## Proteins co-purifying with FLAG-tagged MLH1 in etoposide-treated human MCF10A cells

MLH1 is a core mismatch-repair protein that pairs with PMS2 to form the MutLα complex. FLAG-tagged MLH1 was expressed in MCF10A mammary epithelial cells, which were treated with the topoisomerase II poison etoposide. Anti-FLAG purifications were compared with those from cells without a tagged bait.

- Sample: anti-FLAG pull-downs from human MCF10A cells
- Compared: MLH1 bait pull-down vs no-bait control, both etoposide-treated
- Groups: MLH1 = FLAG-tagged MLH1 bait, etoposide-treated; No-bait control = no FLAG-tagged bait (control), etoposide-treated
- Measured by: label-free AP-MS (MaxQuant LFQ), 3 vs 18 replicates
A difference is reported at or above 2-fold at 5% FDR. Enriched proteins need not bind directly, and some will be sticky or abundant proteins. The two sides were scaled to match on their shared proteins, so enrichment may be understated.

Of 575 proteins compared, 1 was enriched.

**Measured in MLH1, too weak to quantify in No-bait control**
Gene,Accession,Name,Replicates detected
MLH1,P40692,DNA mismatch repair protein Mlh1,3/3

Only the MLH1 bait was significantly enriched over background, so no co-purifying partner is resolved by this comparison.